== Positive-ion lipid profile of skeletal muscle from obese adults with low adipose fatty acid release ==

Muscle biopsies were collected before an insulin clamp from obese adults. These participants had been classed as having a low rate of fatty acid release from adipose tissue, which marks them as relatively insulin sensitive. Positive-mode reversed-phase LC-MS captures neutral lipids such as triacylglycerols, together with choline-containing phospholipids and sphingomyelins.

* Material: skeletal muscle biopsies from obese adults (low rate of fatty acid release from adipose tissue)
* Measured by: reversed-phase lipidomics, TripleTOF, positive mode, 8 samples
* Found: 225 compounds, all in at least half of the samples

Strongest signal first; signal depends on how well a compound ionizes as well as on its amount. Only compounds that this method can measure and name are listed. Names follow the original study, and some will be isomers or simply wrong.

* PC 34:2
* TG 52:3
* TG 52:4
* PC 36:2
* TG 52:2
* TG 54:4
* TG 54:5
* TG 54:3
* TG 50:3
* PC 36:3
* TG 50:2
* PC 34:1
* TG 48:2
* TG 50:1
* TG 54:2
* TG 52:1
* TG 54:6
* PE 38:4
* TG 50:4
* TG 48:1
* PC 34:3
* TG 52:5
* TG 48:3
* PE P-38:4
* PE P-36:4
* PE P-34:2
* SM 34:1
* PC 36:4
* PE 36:2
* TG 48:0
* PE P-36:2
* TG 54:1
* PC 32:2
* TG 46:2
* TG 46:1
* TG 56:5
* TG 56:6
* SM 36:1
* TG 54:7
* TG 50:0
* PC 35:2
* TG 51:3
* DG 36:2
* PC 38:4
* TG 56:4
* PC 36:1
* TG 51:2
* TG 56:7
* TG 53:3
* TG 44:1
* PC 33:2
* TG 53:2
* TG 52:0
* DG 36:3
* SM 42:1
* TG 56:3
* PC 38:5
* PC 38:6
* DG 38:4
* SM 42:2
* TG 46:0
* TG 50:5
* SM 40:1
* TG 52:6
* TG 51:1
* PE P-38:3
* PC 32:0
* SM 36:2
* DG 34:2
* TG 53:1
* TG 56:2
* TG 44:2
* TG 53:4
* PE P-40:4
* TG 58:8
* TG 56:8
* PE 40:6
* PC 38:3
* TG 58:5
* SM 37:2
* DG 36:4
* TG 49:2
* TG 58:7
* TG 49:1
* TG 58:6
* PC 30:0
* PC 33:1
* PE 34:2
* PC 36:5
* TG 42:0
* PE 40:5
* TG 42:1
* TG 58:2
* PC 35:3
* PE 36:4
* TG 58:4
* PE P-34:1
* TG 58:3
* DG 38:3
* SM 41:1
* CE 18:2
* TG 56:1
* TG 53:5
* DG 36:1
* SM 40:2
* SM 34:0
* PE P-36:5
* TG 58:9
* TG 54:0
* CE 22:4
* DG 32:0
* TG 53:0
* PE 40:4
* LPC 16:0
* SM 41:2
* PC 36:6
* SM 39:1
* PE 36:1
* SM 34:2
* PE P-36:1
* TG 54:8
* PC 34:4
* SM 37:1
* TG 49:0
* PC 40:5
* SM 36:0
* DG 32:1
* SM 38:1
* DG 34:0
* SM 32:1
* PC 38:2
* TG 40:0
* LPC 18:2
* TG 56:9
* DG 38:5
* PE 34:1
* SM 39:2
* LPC 18:0
* PC 40:6
* PE P-38:2
* PC 40:4
* SM 33:1
* LPE 18:0
* SM 38:2
* PC 40:8
* TG 58:10
* DG 34:3
* DG 38:2
* SM 40:0
* PE 37:4
* PC 30:1
* PC 35:4
* DG 30:0
* DG 32:2
* DG 40:5
* TG 56:0
* PE 35:2
* SM 43:1
* DG 36:0
* PC 32:3
* SM 42:4
* LPC 18:1
* DG 35:2
* DG 40:4
* PE 36:0
* CE 20:4
* LPC 19:0
* LPE 18:2
* TG 57:7
* DG 40:6
* LPE 20:4
* PE P-32:1
* CE 18:1
* DG 38:6
* DG 35:1
* DG 36:5
* DG 40:7
* DG 33:1
* DG 30:1
* PE P-38:1
* SM 43:2
* SM 32:2
* SM 44:2
* SM 44:1
* DG 38:1
* PE 32:2
* LPC 20:4
* CE 18:3
* TG 58:11
* DG 35:3
* DG 30:2
* CE 20:3
* SM 30:1
* SM 35:2
* DG 31:0
* CE 20:5
* DG 33:0
* PC 35:5
* SM 40:4
* PC 42:5
* SM 38:0
* CE 22:6
* LPC 20:5
* LPC 18:3
* LPE 16:0
* CE 22:5
* SM 31:1
* DG 40:8
* PE 40:1
* LPC 16:1
* TG 62:1
* LPC 20:3
* SM 33:0
* CE 16:0
* CE 17:1
* LPC 15:0
* DG 38:7
* LPC 14:0
* CE 18:0
* LPC 22:6
* LPC 17:1
* LPC 20:0
* LPC 20:1
* SM 33:2
* LPC 22:0

PC 34:2 leads the list, and triacylglycerols with 50 to 54 carbons make up much of the top. Biopsies can contain intermuscular fat as well as lipid droplets inside the fibres, so triacylglycerol levels may partly reflect adipose tissue between fibres. Response factors differ between lipid classes.